Valine--tRNA ligase (Aats-val), Drosophila melanogaster [Q0E993]

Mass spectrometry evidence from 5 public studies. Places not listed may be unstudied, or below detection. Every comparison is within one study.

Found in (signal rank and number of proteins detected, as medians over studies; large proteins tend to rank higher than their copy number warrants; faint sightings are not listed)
S2R+ cells; no. 130 of 4200 (1 study)
whole body; no. 540 of 3100 (1 study)
head; no. 790 of 5300 (1 study)
male accessory gland; no. 1100 of 1600 (1 study)

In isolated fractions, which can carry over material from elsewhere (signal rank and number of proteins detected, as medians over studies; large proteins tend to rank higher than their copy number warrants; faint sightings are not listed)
L2-4 cells, cytoplasm; no. 300 of 3300 (1 study)
L2-4 cells, membranes; no. 600 of 3900 (1 study)
L2-4 cells, soluble nuclear extract; no. 790 of 3800 (1 study)
L2-4 cells, chromatin; no. 760 of 3400 (1 study)